== Candida albicans Lipid-binding protein (LSP1) ==

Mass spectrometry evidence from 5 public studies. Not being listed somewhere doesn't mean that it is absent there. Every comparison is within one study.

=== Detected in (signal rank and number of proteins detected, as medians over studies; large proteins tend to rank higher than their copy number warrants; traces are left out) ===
* bone marrow-derived macrophages (Mus musculus with Candida albicans): rank 290 of 9300 (1 study)
* cultured cells: rank 270 of 3800 (2 studies, 260 to 270)

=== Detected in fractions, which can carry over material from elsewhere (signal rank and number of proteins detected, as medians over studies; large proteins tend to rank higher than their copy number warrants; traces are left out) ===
* cultured cells, mitochondria: rank 80 of 2000 (1 study)
* biofilm, extracellular vesicles: rank 94 of 400 (1 study)

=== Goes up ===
* Lee medium vs YNB minimal medium [Candida albicans SC5314 cells]: 1.9x (n=4)
* Spider medium vs YNB minimal medium [Candida albicans SC5314 cells]: 2.7x (n=4)